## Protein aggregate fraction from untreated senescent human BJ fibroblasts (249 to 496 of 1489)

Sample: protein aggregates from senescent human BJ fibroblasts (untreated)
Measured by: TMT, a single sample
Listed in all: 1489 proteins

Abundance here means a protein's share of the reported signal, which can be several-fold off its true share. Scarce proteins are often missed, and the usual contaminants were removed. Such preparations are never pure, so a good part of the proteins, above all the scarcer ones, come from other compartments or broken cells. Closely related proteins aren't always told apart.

Very long-chain specific acyl-CoA dehydrogenase, mitochondrial (ACADVL): 0.066%, usual location: mitochondrion; Glucosidase 2 subunit beta (PRKCSH): 0.065%, usual location: endoplasmic reticulum; Large ribosomal subunit protein uL14 (RPL23): 0.065%, usual location: cytoplasm; F-actin-capping protein subunit alpha-1 (CAPZA1): 0.065%, usual location: cytoplasm and cytoskeleton; Aldo-keto reductase family 1 member B1 (AKR1B1): 0.065%, usual location: cytoplasm; Heterogeneous nuclear ribonucleoprotein R (HNRNPR): 0.065%, usual location: nucleus and microsome; Eukaryotic translation initiation factor 3 subunit C-like protein (EIF3CL): 0.064%, usual location: cytoplasm; Ras-related protein Rab-3B (RAB3B): 0.063%, usual location: cell membrane and Golgi; Poly(rC)-binding protein 2 (PCBP2): 0.063%, usual location: nucleus and cytoplasm; Actin-related protein 2/3 complex subunit 2 (ARPC2): 0.063%, usual location: cytoplasm and cytoskeleton; Ras-related protein Rap-1A (RAP1A): 0.062%, usual location: cell membrane and cytoplasm; Caveolae-associated protein 3 (CAVIN3): 0.062%, usual location: cytoplasm and membrane; Glucose-6-phosphate 1-dehydrogenase (G6PD): 0.061%, usual location: cytoplasm and cytosol; Vesicle-trafficking protein SEC22b (SEC22B): 0.061%, usual location: endoplasmic reticulum and Golgi; Tripeptidyl-peptidase 2 (TPP2): 0.061%, usual location: cytoplasm and nucleus; Large ribosomal subunit protein uL22 (RPL17): 0.061%, usual location: cytoplasm; Large ribosomal subunit protein uL18 (RPL5): 0.06%, usual location: cytoplasm and nucleus; Large ribosomal subunit protein uL13 (RPL13A): 0.06%, usual location: cytoplasm; Heterogeneous nuclear ribonucleoprotein A0 (HNRNPA0): 0.06%, usual location: nucleus; Vigilin (HDLBP): 0.059%, usual location: cytoplasm and nucleus; Collagen alpha-3(VI) chain (COL6A3): 0.058%, usual location: secreted and extracellular space; Septin-7 (SEPTIN7): 0.058%, usual location: cytoplasm and chromosome; Elongation factor 1-delta (EEF1D): 0.057%, usual location: nucleus; Small ribosomal subunit protein eS7 (RPS7): 0.057%, usual location: cytoplasm and cytoskeleton.
Plasma membrane calcium-transporting ATPase 4 (ATP2B4): 0.057%, usual location: cell membrane and cell projection; Ras-related protein Rab-7a (RAB7A): 0.057%, usual location: cytoplasmic vesicle and phagosome membrane; Heterogeneous nuclear ribonucleoprotein D0 (HNRNPD): 0.057%, usual location: nucleus and cytoplasm; Four and a half LIM domains protein 1 (FHL1): 0.057%, usual location: cytoplasm and nucleus; Guanine nucleotide-binding protein G(i) subunit alpha-1 (GNAI1): 0.057%, usual location: nucleus and cytoplasm; Keratin, type I cytoskeletal 18 (KRT18): 0.056%, usual location: nucleus and cytoplasm; Translationally-controlled tumor protein (TPT1): 0.056%, usual location: cytoplasm; Tubulin alpha chain-like 3 (TUBAL3): 0.056%, usual location: cytoplasm and cytoskeleton; Ras-related protein Rab-6A (RAB6A): 0.056%, usual location: Golgi and cytoplasmic vesicle; Eukaryotic translation initiation factor 3 subunit L (EIF3L): 0.055%, usual location: cytoplasm; Cytoplasmic dynein 1 heavy chain 1 (DYNC1H1): 0.055%, usual location: cytoplasm and cytoskeleton; Thioredoxin domain-containing protein 5 (TXNDC5): 0.055%, usual location: endoplasmic reticulum; Basigin (BSG): 0.055%, usual location: melanosome and cell membrane; Guanine nucleotide-binding protein G(i) subunit alpha-3 (GNAI3): 0.055%, usual location: cytoplasm and cell membrane; Large ribosomal subunit protein eL18 (RPL18): 0.055%, usual location: cytoplasm and cytosol; Ras-related protein Rab-5C (RAB5C): 0.054%, usual location: cell membrane and early endosome membrane; Small ribosomal subunit protein uS4 (RPS9): 0.054%, usual location: cytoplasm and nucleus; Transmembrane emp24 domain-containing protein 9 (TMED9): 0.054%, usual location: endoplasmic reticulum and Golgi; Small ribosomal subunit protein eS10 (RPS10): 0.054%, usual location: cytoplasm and nucleus; Thrombospondin-1 (THBS1): 0.054%, usual location: secreted and cell surface; Clathrin light chain B (CLTB): 0.054%, usual location: cytoplasmic vesicle membrane and membrane; Dolichyl-diphosphooligosaccharide--protein glycosyltransferase 48 kDa subunit (DDOST): 0.054%, usual location: endoplasmic reticulum; Large ribosomal subunit protein uL30 (RPL7): 0.053%, usual location: cytoplasm; Reticulocalbin-1 (RCN1): 0.053%, usual location: endoplasmic reticulum.
Non-selective voltage-gated ion channel VDAC2 (VDAC2): 0.052%, usual location: mitochondrion and membrane; Dolichyl-diphosphooligosaccharide--protein glycosyltransferase subunit 2 (RPN2): 0.051%, usual location: endoplasmic reticulum; Procollagen-lysine,2-oxoglutarate 5-dioxygenase 1 (PLOD1): 0.051%, usual location: rough endoplasmic reticulum membrane; Signal transducer and activator of transcription 1-alpha/beta (STAT1): 0.051%, usual location: cytoplasm and nucleus; Y-box-binding protein 1 (YBX1): 0.051%, usual location: cytoplasm and nucleus; Ras-related C3 botulinum toxin substrate 1 (RAC1): 0.05%, usual location: cell membrane and melanosome; Calponin-3 (CNN3): 0.05%; Inhibitor of nuclear factor kappa-B kinase-interacting protein (IKBIP): 0.05%, usual location: endoplasmic reticulum; Myosin light chain kinase, smooth muscle (MYLK): 0.05%, usual location: cytoplasm and cell projection; Calpain-1 catalytic subunit (CAPN1): 0.05%, usual location: cytoplasm and cell membrane; Annexin A4 (ANXA4): 0.048%, usual location: zymogen granule membrane; Large ribosomal subunit protein uL6 (RPL9): 0.048%, usual location: cytoplasm; Phosphatidylinositol-binding clathrin assembly protein (PICALM): 0.048%, usual location: cell membrane and membrane; Annexin A11 (ANXA11): 0.048%, usual location: cytoplasm and melanosome; Ras-related protein Rab-14 (RAB14): 0.048%, usual location: recycling endosome and early endosome membrane; Small ribosomal subunit protein uS15 (RPS13): 0.048%, usual location: cytoplasm and nucleus; Superoxide dismutase [Cu-Zn] (SOD1): 0.048%, usual location: cytoplasm and nucleus; Large ribosomal subunit protein eL24 (RPL24): 0.048%, usual location: cytoplasm; LIM and SH3 domain protein 1 (LASP1): 0.048%, usual location: cytoplasm and cell cortex; Calmodulin-1 (CALM1): 0.047%, usual location: cytoplasm and cytoskeleton; Cytochrome c (CYCS): 0.047%, usual location: mitochondrion; Protein transport protein Sec31A (SEC31A): 0.047%, usual location: cytoplasm and cytoplasmic vesicle; Eukaryotic translation initiation factor 3 subunit I (EIF3I): 0.046%, usual location: cytoplasm; Fascin (FSCN1): 0.046%, usual location: cytoplasm and cytosol.
Thioredoxin reductase 1, cytoplasmic (TXNRD1): 0.046%, usual location: cytoplasm and nucleus; Src substrate cortactin (CTTN): 0.045%, usual location: cytoplasm and cytoskeleton; Large ribosomal subunit protein eL20 (RPL18A): 0.045%, usual location: cytoplasm; Metallothionein-2 (MT2A): 0.044%; Peroxiredoxin-4 (PRDX4): 0.044%, usual location: cytoplasm and endoplasmic reticulum; Small ribosomal subunit protein eS6 (RPS6): 0.044%, usual location: cytoplasm and nucleus; Glutathione S-transferase omega-1 (GSTO1): 0.044%, usual location: cytoplasm and cytosol; Y-box-binding protein 3 (YBX3): 0.044%, usual location: cytoplasm and nucleus; NAD(P)H dehydrogenase [quinone] 1 (NQO1): 0.043%, usual location: cytoplasm and cytosol; CD59 glycoprotein (CD59): 0.043%, usual location: cell membrane and secreted; Actin-related protein 3 (ACTR3): 0.043%, usual location: cytoplasm and cytoskeleton; Calpain-2 catalytic subunit (CAPN2): 0.043%, usual location: cytoplasm and cell membrane; Microtubule-associated protein 1B (MAP1B): 0.043%, usual location: cytoplasm and cytoskeleton; Eukaryotic translation initiation factor 3 subunit E (EIF3E): 0.042%, usual location: cytoplasm and nucleus; Malate dehydrogenase, cytoplasmic (MDH1): 0.042%, usual location: cytoplasm and cytosol; Heterogeneous nuclear ribonucleoprotein M (HNRNPM): 0.042%, usual location: nucleus and nucleolus; Ribose-phosphate pyrophosphokinase 1 (PRPS1): 0.041%; Small ribosomal subunit protein uS8 (RPS15A): 0.041%, usual location: cytoplasm and nucleus; Microsomal glutathione S-transferase 1 (MGST1): 0.041%, usual location: endoplasmic reticulum and mitochondrion; Receptor expression-enhancing protein 5 (REEP5): 0.041%, usual location: endoplasmic reticulum and sarcoplasmic reticulum membrane; Ribonuclease inhibitor (RNH1): 0.04%, usual location: cytoplasm and nucleus; Collagen alpha-1(I) chain (COL1A1): 0.04%, usual location: secreted and extracellular space; Ras-related protein Rab-5B (RAB5B): 0.04%, usual location: cell membrane and early endosome membrane; Lupus La protein (SSB): 0.04%, usual location: nucleus.
Heterogeneous nuclear ribonucleoprotein H (HNRNPH1): 0.04%, usual location: nucleus and nucleoplasm; Protein mono-ADP-ribosyltransferase PARP4 (PARP4): 0.04%, usual location: cytoplasm and nucleus; Dynein light chain 1, cytoplasmic (DYNLL1): 0.039%, usual location: cytoplasm and cytoskeleton; Dihydropyrimidinase-related protein 2 (DPYSL2): 0.039%, usual location: cytoplasm and cytosol; Small ribosomal subunit protein uS12 (RPS23): 0.039%, usual location: cytoplasm and cytosol; Large ribosomal subunit protein eL31 (RPL31): 0.039%, usual location: cytoplasm; Very-long-chain 3-oxoacyl-CoA reductase (HSD17B12): 0.038%, usual location: endoplasmic reticulum; Ras-related protein Rab-5A (RAB5A): 0.038%, usual location: cell membrane and early endosome membrane; Glycogen phosphorylase, liver form (PYGL): 0.038%, usual location: cytoplasm and cytosol; Disabled homolog 2 (DAB2): 0.038%, usual location: cytoplasm and cytoplasmic vesicle; Proliferation-associated protein 2G4 (PA2G4): 0.038%, usual location: cytoplasm and nucleus; Electron transfer flavoprotein subunit beta (ETFB): 0.038%, usual location: mitochondrion; Histone H2B type 1-K (H2BC12): 0.038%, usual location: nucleus and chromosome; Large ribosomal subunit protein eL38 (RPL38): 0.037%, usual location: cytoplasm; Heterogeneous nuclear ribonucleoprotein D-like (HNRNPDL): 0.037%, usual location: nucleus and cytoplasm; Prosaposin (PSAP): 0.037%, usual location: lysosome and secreted; Rho-related GTP-binding protein RhoB (RHOB): 0.037%, usual location: late endosome membrane and cell membrane; Polypyrimidine tract-binding protein 1 (PTBP1): 0.037%, usual location: nucleus; Guanine nucleotide-binding protein G(I)/G(S)/G(T) subunit beta-1 (GNB1): 0.036%; Small ribosomal subunit protein uS10 (RPS20): 0.036%, usual location: cytoplasm; Sodium/potassium-transporting ATPase subunit alpha-1 (ATP1A1): 0.036%, usual location: cell membrane and basolateral cell membrane; Elongation factor Tu, mitochondrial (TUFM): 0.036%, usual location: mitochondrion; Large ribosomal subunit protein eL14 (RPL14): 0.036%, usual location: cytoplasm; F-actin-capping protein subunit alpha-2 (CAPZA2): 0.035%.
Guanine nucleotide-binding protein G(s) subunit alpha isoforms short (GNAS): 0.035%, usual location: cell membrane; Myristoylated alanine-rich C-kinase substrate (MARCKS): 0.035%, usual location: cell membrane and cytoplasm; Large ribosomal subunit protein uL16 (RPL10): 0.035%, usual location: cytoplasm; Protein Niban 2 (NIBAN2): 0.035%, usual location: cytoplasm and cytosol; Heterogeneous nuclear ribonucleoprotein H2 (HNRNPH2): 0.035%, usual location: nucleus and nucleoplasm; Ras-related protein R-Ras2 (RRAS2): 0.035%, usual location: cell membrane and Golgi; Large ribosomal subunit protein eL33 (RPL35A): 0.035%, usual location: cytoplasm; Small ribosomal subunit protein uS11 (RPS14): 0.035%, usual location: cytoplasm and nucleus; Hypoxia up-regulated protein 1 (HYOU1): 0.035%, usual location: endoplasmic reticulum; Brain acid soluble protein 1 (BASP1): 0.035%, usual location: cell membrane and cell projection; X-ray repair cross-complementing protein 5 (XRCC5): 0.034%, usual location: nucleus and nucleolus; Alcohol dehydrogenase class-3 (ADH5): 0.034%, usual location: cytoplasm; Plastin-3 (PLS3): 0.034%, usual location: cytoplasm; Dihydrolipoyllysine-residue acetyltransferase component of pyruvate dehydrogenase complex, mitochondrial (DLAT): 0.034%, usual location: mitochondrion; Plasma membrane calcium-transporting ATPase 1 (ATP2B1): 0.034%, usual location: cell membrane and basolateral cell membrane; Importin subunit beta-1 (KPNB1): 0.033%, usual location: cytoplasm and nucleus; Eukaryotic translation initiation factor 3 subunit F (EIF3F): 0.033%, usual location: cytoplasm; Small ribosomal subunit protein eS25 (RPS25): 0.033%, usual location: cytoplasm; Serine/threonine-protein phosphatase PP1-alpha catalytic subunit (PPP1CA): 0.032%, usual location: cytoplasm and nucleus; Ribosomal protein eS27-like (RPS27L): 0.032%; T-complex protein 1 subunit theta (CCT8): 0.032%, usual location: cytoplasm and cytoskeleton; Small ribosomal subunit protein eS4, Y isoform 1 (RPS4Y1): 0.032%; Fibronectin (FN1): 0.031%, usual location: secreted and extracellular space; Zyxin (ZYX): 0.031%, usual location: cytoplasm and cytoskeleton.
Aspartate aminotransferase, mitochondrial (GOT2): 0.031%, usual location: mitochondrion and cell membrane; PDZ and LIM domain protein 5 (PDLIM5): 0.031%, usual location: postsynaptic density and presynapse; Ras-related protein R-Ras (RRAS): 0.031%, usual location: cell membrane; Solute carrier family 25 member 3 (SLC25A3): 0.031%, usual location: mitochondrion; Large ribosomal subunit protein eL15 (RPL15): 0.031%, usual location: cytoplasm; Inorganic pyrophosphatase (PPA1): 0.031%, usual location: cytoplasm; Putative heat shock protein HSP 90-beta 4 (HSP90AB4P): 0.031%, usual location: cytoplasm; 10 kDa heat shock protein, mitochondrial (HSPE1): 0.031%, usual location: mitochondrion; Serine/threonine-protein phosphatase PP1-beta catalytic subunit (PPP1CB): 0.03%, usual location: cytoplasm and nucleus; Endoplasmic reticulum resident protein 29 (ERP29): 0.03%, usual location: endoplasmic reticulum and melanosome; Small ribosomal subunit protein uS7 (RPS5): 0.03%, usual location: cytoplasm and nucleus; Guanine nucleotide-binding protein G(I)/G(S)/G(T) subunit beta-2 (GNB2): 0.03%, usual location: cytoplasm and perinuclear region; Galectin-3 (LGALS3): 0.03%, usual location: cytoplasm and nucleus; LIM domain only protein 7 (LMO7): 0.03%; General vesicular transport factor p115 (USO1): 0.03%, usual location: cytoplasm and cytosol; Thioredoxin domain-containing protein 12 (TXNDC12): 0.03%, usual location: endoplasmic reticulum; Protein S100-A11 (S100A11): 0.029%, usual location: cytoplasm and nucleus; Drebrin (DBN1): 0.029%, usual location: cytoplasm and cell projection; Four and a half LIM domains protein 2 (FHL2): 0.029%, usual location: cytoplasm and nucleus; Coatomer subunit alpha (COPA): 0.028%, usual location: cytoplasm and Golgi; Polyadenylate-binding protein 1 (PABPC1): 0.028%, usual location: cytoplasm and stress granule; Eukaryotic translation initiation factor 3 subunit M (EIF3M): 0.028%, usual location: cytoplasm; Large ribosomal subunit protein P1 (RPLP1): 0.028%; Rab GDP dissociation inhibitor alpha (GDI1): 0.028%, usual location: cytoplasm and Golgi.
Vesicular integral-membrane protein VIP36 (LMAN2): 0.028%, usual location: endoplasmic reticulum and Golgi; SERPINE1 mRNA-binding protein 1 (SERBP1): 0.028%, usual location: cytoplasm and nucleus; Trifunctional enzyme subunit beta, mitochondrial (HADHB): 0.028%, usual location: mitochondrion and endoplasmic reticulum; Carbonyl reductase [NADPH] 1 (CBR1): 0.028%, usual location: cytoplasm; Large ribosomal subunit protein bL12m (MRPL12): 0.028%, usual location: mitochondrion; D-3-phosphoglycerate dehydrogenase (PHGDH): 0.028%; Endoplasmic reticulum-Golgi intermediate compartment protein 1 (ERGIC1): 0.028%, usual location: endoplasmic reticulum and Golgi; Glycine--tRNA ligase (GARS1): 0.027%, usual location: cytoplasm and cell projection; Actin-related protein 2/3 complex subunit 4 (ARPC4): 0.027%, usual location: cytoplasm and cytoskeleton; Large ribosomal subunit protein eL29 (RPL29): 0.027%, usual location: cytoplasm; Serine/threonine-protein kinase Nek7 (NEK7): 0.027%, usual location: nucleus and cytoplasm; Small ribosomal subunit protein eS26 (RPS26): 0.027%, usual location: cytoplasm and cytosol; Large ribosomal subunit protein eL21 (RPL21): 0.027%, usual location: cytoplasm and cytosol; T-complex protein 1 subunit delta (CCT4): 0.027%, usual location: cytoplasm and melanosome; Synaptic vesicle membrane protein VAT-1 homolog (VAT1): 0.027%, usual location: cytoplasm and mitochondrion; Beta-hexosaminidase subunit beta (HEXB): 0.027%, usual location: lysosome and cytoplasmic vesicle; Transmembrane emp24 domain-containing protein 7 (TMED7): 0.027%, usual location: endoplasmic reticulum and Golgi; SPARC (SPARC): 0.027%, usual location: secreted and extracellular space; ATP-citrate synthase (ACLY): 0.027%, usual location: cytoplasm and cytosol; Septin-9 (SEPTIN9): 0.027%, usual location: cytoplasm and cytoskeleton; Large ribosomal subunit protein eL27 (RPL27): 0.027%, usual location: cytoplasm and cytosol; Clathrin interactor 1 (CLINT1): 0.026%, usual location: cytoplasm and perinuclear region; Tropomodulin-3 (TMOD3): 0.026%, usual location: cytoplasm and cytoskeleton; T-complex protein 1 subunit beta (CCT2): 0.026%, usual location: cytoplasm.
Collagen alpha-2(I) chain (COL1A2): 0.026%, usual location: secreted and extracellular space; Interleukin enhancer-binding factor 2 (ILF2): 0.026%, usual location: nucleus and nucleolus; Large ribosomal subunit protein uL24 (RPL26): 0.026%, usual location: cytoplasm; Thymosin beta-10 (TMSB10): 0.026%, usual location: cytoplasm and cytoskeleton; Isocitrate dehydrogenase [NADP], mitochondrial (IDH2): 0.026%, usual location: mitochondrion; Astrocytic phosphoprotein PEA-15 (PEA15): 0.026%, usual location: cytoplasm; DnaJ homolog subfamily B member 4 (DNAJB4): 0.026%, usual location: cytoplasm and cell membrane; Large ribosomal subunit protein eL32 (RPL32): 0.026%, usual location: cytoplasm; Eukaryotic translation initiation factor 3 subunit H (EIF3H): 0.025%, usual location: cytoplasm; Non-selective voltage-gated ion channel VDAC3 (VDAC3): 0.025%, usual location: mitochondrion and membrane; Transmembrane protein 263 (TMEM263): 0.025%, usual location: membrane; Actin-related protein 2/3 complex subunit 1B (ARPC1B): 0.025%, usual location: cytoplasm and cytoskeleton; Extended synaptotagmin-1 (ESYT1): 0.025%, usual location: endoplasmic reticulum and cell membrane; CD81 antigen (CD81): 0.025%, usual location: cell membrane and basolateral cell membrane; Large ribosomal subunit protein eL30 (RPL30): 0.025%, usual location: cytoplasm; Eukaryotic translation initiation factor 3 subunit D (EIF3D): 0.025%, usual location: cytoplasm; Spliceosome RNA helicase DDX39B (DDX39B): 0.025%, usual location: nucleus and cytoplasm; 14 kDa phosphohistidine phosphatase (PHPT1): 0.025%, usual location: cytoplasm; Protein SEC13 homolog (SEC13): 0.025%, usual location: cytoplasmic vesicle and copii-coated vesicle membrane; Translocon-associated protein subunit alpha (SSR1): 0.024%, usual location: endoplasmic reticulum; 5'-nucleotidase (NT5E): 0.024%, usual location: cell membrane; Programmed cell death 6-interacting protein (PDCD6IP): 0.024%, usual location: cytoplasm and cytosol; Protein S100-A13 (S100A13): 0.024%, usual location: cytoplasm and secreted; 1,4-alpha-glucan-branching enzyme (GBE1): 0.024%.
Monocarboxylate transporter 4 (SLC16A3): 0.024%, usual location: cell membrane and basolateral cell membrane; Signal recognition particle 14 kDa protein (SRP14): 0.024%, usual location: cytoplasm; Thymosin beta-4 (TMSB4X): 0.024%, usual location: cytoplasm and cytoskeleton; Heterogeneous nuclear ribonucleoprotein A/B (HNRNPAB): 0.023%, usual location: nucleus and cytoplasm; Adenosine 5'-monophosphoramidase HINT1 (HINT1): 0.023%, usual location: cytoplasm and nucleus; Tumor protein D54 (TPD52L2): 0.023%; Annexin A7 (ANXA7): 0.023%; Large ribosomal subunit protein eL42 (RPL36A): 0.023%, usual location: cytoplasm; Calcium/calmodulin-dependent protein kinase type II subunit delta (CAMK2D): 0.023%, usual location: cell membrane and sarcolemma; Large ribosomal subunit protein eL28 (RPL28): 0.023%, usual location: cytoplasm; CD151 antigen (CD151): 0.023%, usual location: cell membrane; Protein transport protein Sec61 subunit alpha isoform 1 (SEC61A1): 0.023%, usual location: endoplasmic reticulum; S-formylglutathione hydrolase (ESD): 0.022%, usual location: cytoplasm and cytoplasmic vesicle; Activated RNA polymerase II transcriptional coactivator p15 (SUB1): 0.022%, usual location: nucleus; Large ribosomal subunit protein eL34 (RPL34): 0.022%, usual location: cytoplasm and cytosol; Pyruvate dehydrogenase E1 component subunit beta, mitochondrial (PDHB): 0.022%, usual location: mitochondrion; UMP-CMP kinase (CMPK1): 0.022%, usual location: nucleus and cytoplasm; Splicing factor U2AF 65 kDa subunit (U2AF2): 0.022%, usual location: nucleus; Peptidyl-prolyl cis-trans isomerase FKBP11 (FKBP11): 0.022%, usual location: membrane; Glutaredoxin-1 (GLRX): 0.022%, usual location: cytoplasm; Protein PRRC1 (PRRC1): 0.022%, usual location: Golgi and cytoplasm; Kinectin (KTN1): 0.022%, usual location: endoplasmic reticulum; Clathrin light chain A (CLTA): 0.022%, usual location: cytoplasmic vesicle membrane and membrane; Ubiquitin-conjugating enzyme E2 variant 1 (UBE2V1): 0.021%, usual location: nucleus.
Heat shock 70 kDa protein 4 (HSPA4): 0.021%, usual location: cytoplasm; Small ribosomal subunit protein eS21 (RPS21): 0.021%, usual location: cytoplasm and cytosol; Small ribosomal subunit protein uS13 (RPS18): 0.021%, usual location: cytoplasm; Elongin-C (ELOC): 0.021%, usual location: nucleus; Dolichyl-diphosphooligosaccharide--protein glycosyltransferase subunit STT3A (STT3A): 0.021%, usual location: endoplasmic reticulum; Nuclear ubiquitous casein and cyclin-dependent kinase substrate 1 (NUCKS1): 0.021%, usual location: nucleus and chromosome; Coatomer subunit delta (ARCN1): 0.021%, usual location: cytoplasm and Golgi; Coatomer subunit beta' (COPB2): 0.021%, usual location: cytoplasm and cytosol.